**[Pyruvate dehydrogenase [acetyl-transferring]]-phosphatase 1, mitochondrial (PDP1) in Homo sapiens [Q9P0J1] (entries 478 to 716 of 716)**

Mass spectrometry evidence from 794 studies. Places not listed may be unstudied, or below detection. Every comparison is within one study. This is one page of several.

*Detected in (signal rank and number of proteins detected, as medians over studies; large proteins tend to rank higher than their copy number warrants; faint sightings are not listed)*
  A549 cells: no. 4300 of 7500 (11 studies, middle half 3500 to 4500)
  iPSC-derived neural cells: no. 4500 of 8300 (1 study)
  testis: no. 3800 of 5700 (1 study)
  cancer cell lines: no. 4200 of 6900 (2 studies, 3400 to 4900)
  PANC-1 cells: no. 4400 of 7800 (3 studies, 2900 to 5200)
  ML-2 cells: no. 3800 of 5800 (1 study)
  PL-21 cells: no. 3800 of 5700 (1 study)
  MIA PaCa-2 cells: no. 4200 of 7000 (3 studies, 2700 to 4800)
  pancreatic neuroendocrine neoplasm: no. 4300 of 7000 (1 study)
  neural stem cells: no. 4700 of 8400 (2 studies, 3900 to 5500)
  urothelial cells (Homo sapiens with BK polyomavirus): no. 4400 of 7500 (1 study)
  NB4 cells: no. 4000 of 6000 (1 study)
  OPM-2 cells: no. 4700 of 8100 (1 study)
  skin organoid epidermis: no. 4400 of 7100 (1 study)
  urothelial cells: no. 4500 of 7500 (1 study)
  BT-474 cells: no. 4100 of 6100 (3 studies, 1300 to 4200)
  HT-29 cells: no. 5000 of 9100 (3 studies, 710 to 5200)
  MFM223 and MDA-MB-231 cells: no. 4400 of 6900 (1 study)
  HAP1 cells: no. 4900 of 8600 (3 studies)
  fibroblasts (Homo sapiens with Murine respirovirus): no. 4500 of 7300 (1 study)
  THP-1 cells: no. 4200 of 6300 (4 studies, 2800 to 4700)
  SKM-1 cells: no. 4100 of 6000 (1 study)
  telencephalic organoids: no. 4100 of 5900 (1 study)
  HepG2 cells: no. 4800 of 8000 (6 studies, 1700 to 6000)
  AGS cells: no. 4300 of 6500 (2 studies, 3400 to 5200)
  iPSC-derived retinal pigment epithelium: no. 4700 of 7600 (1 study)
  A549-hACE2 cells: no. 4500 of 6700 (1 study)
  293T cells: no. 4800 of 7600 (1 study)
  293T cells (Homo sapiens with Severe acute respiratory syndrome coronavirus 2): no. 4800 of 7600 (1 study)
  OV81.2 cells: no. 4700 of 7200 (1 study)
  A549-hACE2 cells (Homo sapiens with Severe acute respiratory syndrome coronavirus 2): no. 4600 of 6700 (1 study)
  RC-K8 cells: no. 5000 of 7800 (1 study)
  colon organoids: no. 4900 of 7500 (1 study)
  colon goblet cells: no. 4700 of 6800 (1 study)
  OCI-Ly1 cells: no. 5300 of 7900 (1 study)
  A2780 cells: no. 5100 of 7300 (1 study)
  mammary xenograft tumor (Homo sapiens with Mus musculus): no. 5400 of 8300 (1 study)
  HMy2.C1R cells: no. 5300 of 7700 (1 study)
  NALM-6 cells: no. 5400 of 8100 (1 study)
  trophectoderm-like cells: no. 5700 of 8600 (1 study)
  COR-L24 cells: no. 5900 of 8500 (1 study)
  T-REx-293 cells: no. 6100 of 8900 (1 study)

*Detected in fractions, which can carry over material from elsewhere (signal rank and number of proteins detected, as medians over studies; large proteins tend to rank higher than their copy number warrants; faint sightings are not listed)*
  HCT116 cells, nucleus: no. 440 of 4100 (2 studies, 400 to 480)
  HCT116 cells, mitochondria: no. 350 of 1900 (2 studies, 69 to 630)
  U2OS cells, mitochondria: no. 390 of 2100 (1 study)
  SH-SY5Y cells, mitochondria: no. 550 of 3000 (1 study)
  HCT116 cells, cytoplasm: no. 640 of 3000 (2 studies, 340 to 940)
  HEK293T cells, mitochondria: no. 620 of 2700 (1 study)
  U2OS cells, mitochondrial membranes: no. 730 of 3600 (1 study)
  glioblastoma cells, mitochondria-associated membranes: no. 1100 of 7500 (1 study)
  MDA-MB-231 cells, membranes: no. 900 of 4300 (1 study)
  brain white matter, myelin: no. 1000 of 4600 (1 study)
  engineered vascular tissue, ECM-enriched extract (guanidine): no. 1500 of 7800 (1 study)
  engineered vascular tissue, soluble extract: no. 1900 of 8100 (1 study)
  metastatic melanoma tissue, extracellular vesicles: no. 1800 of 6000 (1 study)

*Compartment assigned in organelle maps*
  mitochondrion: U2OS cells, NCI-H1975 cells, NCI-H2009 cells, Flp-In 293 cells, MRC-5 cells, fibroblasts, HFFF2 cells, liver, HEK293 cells, SGBS adipocytes, THP-1 cells, iNeurons, iPSC-CMs, CFBE41o- cells

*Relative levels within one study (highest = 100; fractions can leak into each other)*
  thyroid cancer cells 100, pleura cancer cell lines 94, esophagus cancer cell lines 89, upper aerodigestive tract cancer cell lines 74, down to haematopoietic and lymphoid cancer cell lines 23
  HCC1937 cells 100, HCC1954 cells 95, HCC70 cells 87, BT-549 cells 82, down to SK-BR-3 cells 37
  HCC1419 cells 100, SUM149PT cells 63, MDA-MB-157 cells 60, HCC38 cells 57, down to T47D cells 31
  Kupffer cells 100, hepatic stellate cells 30, liver sinusoidal endothelial cells 16
  induced pluripotent stem cells 100, RKO cells 99, HT-29 cells 44
  ECRF24 cells 100, Caki-1 cells 70, A-498 cells 33, Caki-2 cells 20, down to ACHN cells 12
  HCC1937 cells 100, BT-20 cells 21, MDA-MB-415 cells 8, MCF7 cells 4, down to T47D cells 1
  ME-1 cells 100, OCI-AML3 cells 67, MM1 cells 61, MOLM-13 cells 54, down to SD-1 cells 6
  SH-4 cells 100, A375 cells 65, SK-MEL-3 cells 61, SK-MEL-1 cells 48, down to G-361 cells 34
  TALL-104 cells 100, ALL-SIL cells 89, CCRF-HSB-2 cells 88, MOLT-13 cells 88, down to REH cells 34
  SU.86.86 cells 100, KYSE-270 cells 40, TT cells 27, COR-L24 cells 5
  HUVEC 100, iPSC-derived endothelial cells 82, induced pluripotent stem cells 28
  fractions of trophectoderm stem cells: nanovesicles 100, whole 29
  CAL-33 cells 100, SK-N-AS cells 52, Jurkat cells 27, HEK293T cells 17
  HCT116 cells 100, RPE1 cells 19, U2OS cells 16, HEK293T cells 10
  SNU-182 cells 100, SNU-387 cells 56, PH5CH hepatocytes 45, HLF cells 21, down to HuH-1 cells 3
  SK-MEL-147 cells 100, NCI-H2030 cells 92, A431 cells 90, NCI-H1975 cells 84, down to K562 cells 5
  Panc 10.05 cells 100, SW1990 cells 68, AsPC-1 cells 38, MIA PaCa-2 cells 31, down to PANC-1 cells 8
  GAMG cells 100, RKO cells 71, U2OS cells 43, Jurkat cells 38, down to K562 cells 5
  SNU-182 cells 100, SNU-387 cells 55, PH5CH cells 45, PH5CH-LTm cells 32, down to HuH-1 cells 3
  GIN31 cells 100, astrocytes 82, GIN8 cells 66, GIN28 cells 49
  astrocytes membranes 100, GIN31 cells membranes 80, GIN8 cells membranes 66, GIN28 cells membranes 42
  KURAMOCHI cells 100, ES-2 cells 75, JHOC-5 cells 40, CaOV3 cells 39, down to NIH:OVCAR-3 cells 25
  fractions of neural stem cells: cytosol 100, whole 84, nucleus 38
  fractions of MDA-MB-231 cells: motile vesicles 100, blebbisomes 47, large extracellular vesicles 17, small extracellular vesicles 8

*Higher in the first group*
  6 Gy irradiation (48 h) vs untreated, in PBRM1 knockout cells — human 1BR3-hTERT immortalized fibroblasts — 1.4× (n=2)
  adipogenic differentiation (14 days) vs undifferentiated — human bone marrow-derived mesenchymal stromal cells expanded in culture — 2× (n=5)
  cortical organoids (IDMA medium) vs undifferentiated iPSCs — 10-week cortical organoids differentiated from human induced pluripotent stem cells vs human induced pluripotent stem cells (UCLiOO017-A-1 line) — 2.3× (n=3)
  cortical organoids (BrainPhys medium) vs undifferentiated iPSCs — 10-week cortical organoids differentiated from human induced pluripotent stem cells vs human induced pluripotent stem cells (UCLiOO017-A-1 line) — 2× (n=3)
  Torin vs DMSO — cultured human cells (FamB set) — 1.3× (n=4)
  60 days of differentiation vs undifferentiated stem cells — human neocortex-derived neuroepithelial stem cell cultures — 3.3× (n=3)
  90 days of differentiation vs undifferentiated stem cells — human neocortex-derived neuroepithelial stem cell cultures — 5× (n=3)
  120 days of differentiation vs undifferentiated stem cells — human neocortex-derived neuroepithelial stem cell cultures — 1.8× (n=2)
  doxycycline-induced EWSR1-FLI1 knockdown vs untreated — human EW-1 Ewing sarcoma cells with doxycycline-inducible EWSR1-FLI1 shRNA — 1.5× (n=3)
  doxycycline-induced EWSR1-FLI1 knockdown vs untreated — human EW-7 Ewing sarcoma cells with doxycycline-inducible EWSR1-FLI1 shRNA — 1.7× (n=3)
  neoplastic parenchyma vs histologically healthy acinar parenchyma — microdissected parenchymal regions of pancreas from pancreatic ductal adenocarcinoma patients — 1.7× (n=9)
  STIL vs FOXJ1-negative epithelium — laser-microdissected epithelial cells from human fallopian tube lesions and high-grade serous carcinoma — 1.9× (n=8)
  p53 signature vs FOXJ1-negative epithelium — laser-microdissected epithelial cells from human fallopian tube lesions and high-grade serous carcinoma — 2× (n=5)
  hypoxia (1% O2, 1 week) vs normoxia (21% O2) — human HEK293 wild-type cells — 2.3× (n=3)
  venetoclax-azacitidine resistant subline vs parental — human HL-60 acute myeloid leukemia cells — 2× (n=4)
  narciclasine (24 h) vs DMSO — human HMC3 microglial cells — 2.1× (n=3)
  Torin2 (24 h) vs DMSO — human HMC3 microglial cells — 2.8× (n=3)
  miR-940 overexpression vs control pre-miR transfection — human HT-1080 fibrosarcoma cells — 1.7× (n=4)
  replicative senescent vs proliferative — NP-40-insoluble fraction of human IMR90 lung fibroblasts — 1.6× (n=4)
  replicative senescent vs proliferative, both ATP-supplemented — NP-40-insoluble fraction of human IMR90 lung fibroblasts — 1.9× (n=4)
  serum starvation (0.01% FBS, 1 day) vs complete medium — proliferative early-passage human IMR90 lung fibroblasts — 1.5× (n=3)
  Ngn2-induced neurons (18 days) vs hiPSCs — human hiPSC-derived Ngn2-induced neurons vs human hiPSCs — 6.9× (n=2)
  day 1 vs day 0 of neuronal differentiation — H9 human embryonic stem cells differentiating into induced neurons by NGN2 induction — 1.4× (n=2)
  day 2 vs day 0 of neuronal differentiation — H9 human embryonic stem cells differentiating into induced neurons by NGN2 induction — 1.7× (n=2)
  day 4 vs day 0 of neuronal differentiation — H9 human embryonic stem cells differentiating into induced neurons by NGN2 induction — 1.4× (n=2)
  day 7 of neuronal induction vs undifferentiated iPSCs — human iPSC-derived cells carrying doxycycline-inducible NGN2, cultured feeder-free — 3.9× (n=3)
  day 14 of neuronal induction vs undifferentiated iPSCs — human iPSC-derived cells carrying doxycycline-inducible NGN2, cultured feeder-free — 3.8× (n=3)
  ML792 (400 nM, 48 h) vs DMSO vehicle — human ChiPS4 induced pluripotent stem cells — 2.1× (n=4)
  aneurysm tissue without thrombus vs control aorta — infrarenal abdominal aorta tissue from human adults — 2.4× (n=5)
  day 60 vs day 5 of maturation, wild type — human iPSC-derived cardiomyocytes — 4.5× (n=3)
  day 60 vs day 5 of maturation, cTnC D65A mutant — human iPSC-derived cardiomyocytes — 4.3× (n=3)
  iPSC-derived endothelial cells (day 21) vs undifferentiated iPSCs — human iPSC-derived endothelial cells vs human induced pluripotent stem cells — 3× (n=3)
  day 17 of differentiation vs day 0 — human induced pluripotent stem cells differentiated into keratinocytes in culture — 3× (n=5)
  day 3 of neuronal differentiation vs undifferentiated iPSCs — human KOLF2.1J iPSCs differentiated into neurons in culture — 1.5× (n=5)
  day 7 of neuronal differentiation vs undifferentiated iPSCs — human KOLF2.1J iPSCs differentiated into neurons in culture — 2.7× (n=5)
  day 10 of neuronal differentiation vs undifferentiated iPSCs — human KOLF2.1J iPSCs differentiated into neurons in culture — 3.9× (n=5)
  day 14 of neuronal differentiation vs undifferentiated iPSCs — human KOLF2.1J iPSCs differentiated into neurons in culture — 4× (n=5); this study has 2 more such comparisons
  day 5 vs day 0 of doxycycline-induced NGN3 differentiation — human NGN3-inducible iPSC-derived neurons (NGN3m line) differentiated in culture — 2.6× (n=3)
  day 5 vs day 3 of doxycycline-induced NGN3 differentiation — human NGN3-inducible iPSC-derived neurons (NGN3m line) differentiated in culture — 2.9× (n=3)
  day 4 of differentiation vs day 0 iPSCs — human Ff-I01 iPSCs differentiated into hepatocyte-like cells in 2D culture — 1.5× (n=2)
  day 7 of differentiation vs day 0 iPSCs — human Ff-I01 iPSCs differentiated into hepatocyte-like cells in 2D culture — 1.4× (n=3)
  day 13 of differentiation vs day 0 iPSCs — human Ff-I01 iPSCs differentiated into hepatocyte-like cells in 2D culture — 2× (n=3)
  day 17 of differentiation vs day 0 iPSCs — human Ff-I01 iPSCs differentiated into hepatocyte-like cells in 2D culture — 7.3× (n=2)
  day 21 of differentiation vs day 0 iPSCs — human Ff-I01 iPSCs differentiated into hepatocyte-like cells in 2D culture — 5.1× (n=3)
  chronic BRAF-inhibitor resistant vs parental, both DMSO-treated — human K029A melanoma cells — 2.5× (n=3)
  imatinib-resistant ImR vs parental K562, both drug-free — human K562 chronic myeloid leukemia cells and their imatinib-resistant derivative ImR — 1.6× (n=4)
  differentiation day 3 (72 h) vs proliferating myoblasts (day -1) — immortalized human KM155C25 skeletal muscle satellite cells — 1.3× (n=3)
  differentiation day 4 (96 h) vs proliferating myoblasts (day -1) — immortalized human KM155C25 skeletal muscle satellite cells — 1.3× (n=3)
  hepatocellular carcinoma tumor vs adjacent non-tumor tissue — liver tissue from patients with hepatocellular carcinoma — 2.2× (n=124)
  lymphocyte-rich hepatocellular carcinoma vs adjacent normal tissue — formalin-fixed paraffin-embedded liver tissue from patients with hepatocellular carcinoma — 2.3× (n=13)
  STARD7 shRNA knockdown vs control shRNA — human MCF7 breast cancer cells — 1.6× (n=3)
  long-term estrogen-deprived (LTED) vs parental, both serum-starved and unstimulated — human MCF7 breast cancer cells — 4.2× (n=3)
  tamoxifen-resistant (TAMR) vs parental, both serum-starved and unstimulated — human MCF7 breast cancer cells — 2.1× (n=3)
  long-term estrogen-deprived (LTED) cells in their own estrogen-free medium vs parental cells in normal medium — human MCF7 breast cancer cells — 4.6× (n=3)
  tamoxifen-resistant (TAMR) cells with 4-hydroxytamoxifen vs parental cells in normal medium — human MCF7 breast cancer cells — 2.4× (n=3)
  long-term estrogen deprivation vs parental regular medium — human MCF7 breast cancer cells — 4.3× (n=3)
  palbociclib (7 days) vs DMSO, in serum-containing medium — human MDA-MB-231 breast cancer cells — 1.7× (n=2)
  palbociclib (7 days) vs DMSO, serum-free medium for the last 24 h — human MDA-MB-231 breast cancer cells — 1.6× (n=3)
  palbociclib (7 days) vs DMSO — serum-free culture medium of human MDA-MB-231 breast cancer cells — 1.4× (n=3)
  radioresistant vs parental (radiosensitive) — human MDA-MB-231 triple-negative breast cancer cells — 1.6× (n=3)
  doxycycline-induced EWSR1-FLI1 knockdown vs untreated — human MHH-ES-1 Ewing sarcoma cells with doxycycline-inducible EWSR1-FLI1 shRNA — 1.8× (n=3)
  JPH203 vs untreated — human MIA PaCa-2 pancreatic cancer cells — 1.3× (n=3)
  E14 (1 µM, 18 h) vs DMSO — human MM.1S multiple myeloma cells — 2.2× (n=4)
  PMA vs untreated — human MO3.13 oligodendroglial cell line — 1.7× (n=3)
  100 nM crenolanib vs DMSO control — human MOLM-14 acute myeloid leukemia cells — 1.4× (n=3)
  crenolanib plus HPI-1 combination vs DMSO control — human MOLM-14 acute myeloid leukemia cells — 1.4× (n=3)
  doxycycline-induced CDS2 knockout vs DMSO vehicle — human OMM2.5 uveal melanoma cells expressing Cas9 with a doxycycline-inducible CDS2 sgRNA — 1.3× (n=3)
  RMC-7977 (168 h) vs DMSO — human PANC-1 pancreatic cancer cells — 2.2× (n=3)
  acinar cell carcinoma vs normal — formalin-fixed paraffin-embedded pancreas tissue from people — 1.6× (n=9)
  pancreatic ductal adenocarcinoma vs normal — formalin-fixed paraffin-embedded pancreas tissue from people — 1.7× (n=9)
  day 59 duct-like organoids vs day 13 pancreatic progenitors — pancreatic cells differentiated in vitro from human embryonic stem cell line HUES8 — 1.5× (n=3)
  500 nM brequinar (7 days) vs DMSO — human PaTu-8902 pancreatic cancer cells — 1.8× (n=3)
  5 uM brequinar (7 days) vs DMSO — human PaTu-8902 pancreatic cancer cells — 1.7× (n=3)
  5 uM brequinar (24 h) vs DMSO — human PaTu-8988T pancreatic cancer cells — 1.4× (n=3)
  ZNF217 knockout vs wild type — human RC-K8 lymphoma cell clones — 1.6× (n=4)
  doxycycline-induced EWSR1-FLI1 knockdown vs untreated — human RD-ES Ewing sarcoma cells with doxycycline-inducible EWSR1-FLI1 shRNA — 1.8× (n=3)
  day 8 vs day 0 of neuronal induction, 3D culture — human ReNcell neural stem cells differentiated into neurons — 1.4× (n=2)
  day 18 vs day 0 of neuronal induction, 3D culture — human ReNcell neural stem cells differentiated into neurons — 1.4× (n=2)
  vemurafenib-resistant vs vemurafenib-sensitive parental cells — human RKO colon carcinoma cells — 1.5× (n=7)
  differentiated vs undifferentiated, wild type — human SH-SY5Y neuroblastoma cells — 1.8× (n=3)
  FT671 vs DMSO, undifferentiated — human SH-SY5Y neuroblastoma cells — 1.7× (n=3)
  retinoic acid in 10% FBS for 6 days vs undifferentiated — human SH-SY5Y neuroblastoma cells — 2.3× (n=3)
  differentiation for 10 days vs undifferentiated, wild type — human SH-SY5Y neuroblastoma cells — 2.2× (n=3)
  2 days after wounding vs 1 day after wounding — full-thickness skin biopsies from leg wounds of healthy older adults — 1.3× (n=14)
  DOT1L inhibitor plus EZH2 inhibitor vs DMSO — human SU-DHL-6 diffuse large B cell lymphoma cells — 1.5× (n=4)
  MVA infection (12 h) vs mock-infected (12 h) — PMA-differentiated human THP-1 macrophages — 1.3× (n=2)
  PMA-differentiated M0 macrophages vs undifferentiated THP-1 monocytes — PMA-differentiated human THP-1 macrophages vs human THP-1 cells — 2.3× (n=3)
  DON vs untreated — human U1 promonocytic cells latently infected with HIV-1 — 1.3× (n=3)
  DON plus prostratin vs untreated — human U1 promonocytic cells latently infected with HIV-1 — 1.4× (n=3)
  temozolomide for 6 days vs untreated — human U251 glioblastoma cells under continuous temozolomide treatment — 1.6× (n=5)
  temozolomide for 10 days vs untreated — human U251 glioblastoma cells under continuous temozolomide treatment — 1.5× (n=5)
  DON vs untreated — human U937 promonocytic cells — 1.3× (n=3)
  DON plus prostratin vs untreated — human U937 promonocytic cells — 1.4× (n=3)
  TBXT-inhibiting DARPin D4 vs control DARPin E3_5, both with non-targeting sgRNA — human UM-Chor1 chordoma cells expressing Cas9 — 1.6× (n=3)
  TBXT-inhibiting DARPin D4 vs control DARPin E3_5, both with IGFBP3 knockout — human UM-Chor1 chordoma cells expressing Cas9 — 1.5× (n=3)

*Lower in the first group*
  22Rv1 prostate cancer cells vs benign RWPE-1 cells, both in MEM — human 22Rv1 prostate cancer cells vs human RWPE-1 benign prostate epithelial cells — 2.1× (n=3)
  EBV infection (2 days) vs uninfected — primary B cells isolated from human peripheral blood and cultured — 1.8× (n=3)
  EBV infection (4 days) vs uninfected — primary B cells isolated from human peripheral blood and cultured — 3.6× (n=3)
  EBV infection (7 days) vs uninfected — primary B cells isolated from human peripheral blood and cultured — 4.2× (n=3)
  EBV infection (14 days) vs uninfected — primary B cells isolated from human peripheral blood and cultured — 4× (n=3)
  EBV infection (28 days) vs uninfected — primary B cells isolated from human peripheral blood and cultured — 4.3× (n=3)
  3D culture vs 2D culture — human C3A hepatocellular carcinoma cells — 2.7× (n=3)
  48 h after BCR stimulation vs before stimulation — primary chronic lymphocytic leukemia B cells from peripheral blood of patients, cultured ex vivo — 1.6× (n=6)
  96 h after BCR stimulation vs before stimulation — primary chronic lymphocytic leukemia B cells from peripheral blood of patients, cultured ex vivo — 2.5× (n=6)
  covalent PIN1 inhibitor CL41 vs DMSO — cultured human cells — 1.4× (n=2)
  embryoid bodies vs iPSCs — embryoid bodies differentiated from human hi12 iPSCs vs human hi12 induced pluripotent stem cells — 1.4× (n=3)
  cerebral amyloid angiopathy vs non-demented controls (Braak 0-3) — frontal cortex tissue homogenates from human donors — 1.7× (n=5)
  HNF4A DNA-binding domain deletion vs wild type, at day 16 — immature hepatocytes (day 16 of differentiation) derived from human embryonic stem cells — 1.7× (n=4)
  elesclomol with CuCl2 vs vehicle (DMSO) — human HT-1080 fibrosarcoma cells — 1.4× (n=3)
  NCGC-6782 (1 µM, 24 h) vs DMSO — human HT-1080 cells — 1.6× (n=4)
  PSTK knockout vs wild type — human HT-1080 cells — 1.6× (n=5)
  PSTK knockout vs wild type, both treated with BSO — human HT-1080 cells — 1.7× (n=5)
  hydrogen peroxide (2 h, lysed 24 h later) vs untreated — proliferative early-passage human IMR90 lung fibroblasts — 1.6× (n=3)
  iPSC 201B7 vs parental dermal fibroblasts — human induced pluripotent stem cells 201B7 vs human dermal fibroblasts HDF1388 in culture — 1.8× (n=3)
  passage 0 vs day 17 of differentiation — human induced pluripotent stem cells differentiated into keratinocytes in culture — 1.5× (n=5)
  hepatocellular carcinoma vs intrahepatic cholangiocarcinoma on normal liver — fresh-frozen tumour tissue from patients with liver or bile duct cancers — 3.5× (n=6)
  LNCaP prostate cancer cells vs benign RWPE-1 cells, both in MEM — human LNCaP prostate cancer cells vs human RWPE-1 benign prostate epithelial cells — 2.7× (n=3)
  classical Hodgkin lymphoma cells vs small lymphocytic lymphoma cells — laser-microdissected cells from FFPE lymph node tissue of a patient with composite lymphoma — 2.1× (n=4, technical repeats)
  M1 macrophages vs monocytes — monocyte-derived myeloid cells from healthy human blood donors vs monocytes from healthy human blood donors — 2.5× (n=3)
  M2 macrophages vs monocytes — monocyte-derived myeloid cells from healthy human blood donors vs monocytes from healthy human blood donors — 3× (n=3)
  TR-57 (150 nM, 48 h) vs DMSO vehicle — human MDA-MB-231 triple-negative breast cancer cells — 3.9× (n=11)
  formalin-fixed paraffin-embedded vs fresh frozen preservation — WHO grade I meningioma tumour tissue from patients — 1.6× (n=8)
  IGF1 supplementation vs none, day 3 of differentiation — primary human myotubes differentiated in culture from skeletal muscle myoblasts in serum-free medium — 1.7× (n=4)
  IGF1 supplementation vs none, day 5 of differentiation — primary human myotubes differentiated in culture from skeletal muscle myoblasts in serum-free medium — 1.9× (n=4)
  STAU1 knockdown vs control — human RD embryonal rhabdomyosarcoma cells — 3× (n=3)
  palbociclib alone (enlarged) vs palbociclib plus Torin1 for 6 days — human RPE1 cells arrested in G1 with palbociclib — 1.3× (n=3)
  SW620 vs SW480 cells — human SW620 colorectal adenocarcinoma cells vs human SW480 colorectal adenocarcinoma cells — 1.4× (n=3)
  chronic vs acute stimulation at day 6 — in vitro stimulated primary human T cells — 3.1× (n=3)
  chronic vs acute stimulation at day 8 — in vitro stimulated primary human T cells — 3.3× (n=3)

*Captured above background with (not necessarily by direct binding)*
  COA7-Flag pull-down vs wild-type control, Triton X-100 — anti-FLAG pull-downs from human cultured cells — quantified only in COA7-Flag TX (n=3)
  anti-Protrudin immunoprecipitation vs no-antibody control — immunoprecipitates from DSP-crosslinked human HCT116 cells — 2.2× (n=3)
  TOM20-miniTurbo BioID vs CPT1A-miniTurbo BioID control — streptavidin pull-downs of biotinylated proteins from human HCT116 cells expressing endogenous miniTurbo fusions — 4.6× (n=2)
  MTS-APEX2 labelling pull-down vs negative control — streptavidin pull-downs of biotin-labelled proteins from human HEK293 cells expressing mitochondrial matrix-targeted APEX2 — quantified only in MTS-APEX2 (n=3)
  K57A-Rlig1 pull-down vs bead control, unstressed cells — pull-downs with recombinant K57A-Rlig1 from lysates of human HEK293 Rlig1-knockout cells vs pull-downs with beads alone from lysates of human HEK293 Rlig1-knockout cells — quantified only in K57A-Rlig1 (n=3)
  anti-SSBP1 antibody vs control IgG — antibody-guided proximity-labeling pull-downs from human HEK293T cells — quantified only in SSBP1 antibody (n=3)
  AKAP2 pull-down vs empty vector pull-down — Strep-Tactin pull-downs from human HEK293T cells — quantified only in AKAP2 bait (n=3)
  PRICKLE2 miniTurboID vs miniTurboID alone — streptavidin pull-downs of biotinylated proteins from human HEK293 T-REx cells expressing miniTurboID-V5 — quantified only in PRICKLE2 bait (n=5)
  PRICKLE3 miniTurboID vs miniTurboID alone — streptavidin pull-downs of biotinylated proteins from human HEK293 T-REx cells expressing miniTurboID-V5 — quantified only in PRICKLE3 bait (n=5)
  FLAG-BAD pull-down vs empty vector pull-down — anti-FLAG pull-downs from human HKE3 colon cancer cells — 3.2× (n=6)
  GFP-LEO1 pull-down vs blocked beads, UV-irradiated cells — GFP-Trap pull-downs from human RPE1-hTERT cells expressing GFP-LEO1 — quantified only in LEO1 UV (n=4)

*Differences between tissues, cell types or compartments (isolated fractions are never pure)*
  primary adipocytes vs stromal vascular fraction — Homo sapiens — 3.7× lower (n=7)
  blood outgrowth endothelial cells vs umbilical vein endothelial cells, both untreated — Homo sapiens — 2× higher (n=3)
  membrane/organelle fraction vs cytosol, resting cells — Homo sapiens CD4+ T cells — 3.4× higher (n=3)
  fibroblasts vs embryonic stem cells — Homo sapiens — 2.1× lower (n=3)
  nuclear vs cytoplasmic fraction, mock-infected — Homo sapiens foreskin fibroblasts — 2.6× lower (n=3)
  HCT116 vs HCT15 cells, both with BSA vehicle — Homo sapiens — 4.8× higher (n=6)
  HepG2 cells vs PH5CH hepatocytes — Homo sapiens — 7.9× lower (n=3)
  HLE cells vs PH5CH hepatocytes — Homo sapiens — 2.1× lower (n=3)
  HT-29 cells vs iPSCs — Homo sapiens — 2.2× lower (n=3)
  HUVECs vs iPSCs — Homo sapiens — 3.5× higher (n=3)
  neurites vs somata, wild-type ZNF804A — Homo sapiens iPSC-derived cortical neurons — 1.6× lower (n=5)
  KURAMOCHI vs OVSAHO cells — Homo sapiens — 2.9× higher (n=6)
  KURAMOCHI vs NIHOVCAR3 cells — Homo sapiens — 3× higher (n=6)
  KURAMOCHI vs CAOV3 cells — Homo sapiens — 2.5× higher (n=6)
  MoVes vs small EVs — extracellular vesicles from human MDA-MB-231 breast cancer cells — 13× higher (n=3)
  nucleus vs cytosol — human neural stem cells — 2.7× lower (n=4)
  whole adipose tissue vs stromal vascular fraction — Homo sapiens — 2.6× lower (n=7)

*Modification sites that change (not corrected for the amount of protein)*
  K206 acetylation (Q9P0J1): KANSL2 knockout vs wild type — human JJN3 multiple myeloma cells — 1.8× lower (n=4)